**Rattus norvegicus TMEM9 domain family, member B (Ascl3)**

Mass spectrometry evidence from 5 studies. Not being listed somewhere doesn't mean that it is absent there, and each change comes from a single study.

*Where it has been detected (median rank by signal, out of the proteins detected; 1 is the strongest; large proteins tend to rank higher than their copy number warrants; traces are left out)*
  cerebral cortex | #1600 of 3900 (1 study)
  nucleus accumbens | #2500 of 4600 (1 study)
  frontal cortex | #3400 of 6700 (1 study)
  cortical neurons | #3000 of 4700 (1 study)

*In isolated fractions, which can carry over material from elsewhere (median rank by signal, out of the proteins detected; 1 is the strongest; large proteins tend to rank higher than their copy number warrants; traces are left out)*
  brain, synaptic vesicles | #520 of 3200 (1 study)